== Cricetulus griseus T-complex protein 1 subunit epsilon (Cct5) [G3H7K5] ==

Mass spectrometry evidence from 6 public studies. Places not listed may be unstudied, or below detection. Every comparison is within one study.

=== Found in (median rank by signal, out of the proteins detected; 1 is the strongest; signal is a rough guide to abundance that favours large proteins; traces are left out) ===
  CHO cells: rank 25 of 1100 (1 study)
  CHO-K1 cells: rank 77 of 3700 (4 studies, 24 to 200)
  CHO-K1GS cells: rank 150 of 4700 (1 study)

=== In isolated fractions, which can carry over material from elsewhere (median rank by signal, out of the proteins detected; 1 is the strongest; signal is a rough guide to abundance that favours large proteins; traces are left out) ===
  CHO-K1 cells, extracellular vesicles: rank 37 of 280 (1 study)
  CHO cells, culture medium: rank 130 of 1400 (1 study)

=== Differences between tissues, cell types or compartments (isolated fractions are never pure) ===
  small extracellular vesicles vs microvesicles, logarithmic phase — Cricetulus griseus CHO-K1 cells — 3.8-fold higher (n=2)
  small extracellular vesicles vs microvesicles, late death phase — Cricetulus griseus CHO-K1 cells — 3.9-fold higher (n=2)
  small extracellular vesicles vs soluble host cell protein, late death phase — Cricetulus griseus CHO-K1 cells — 13-fold higher (n=2)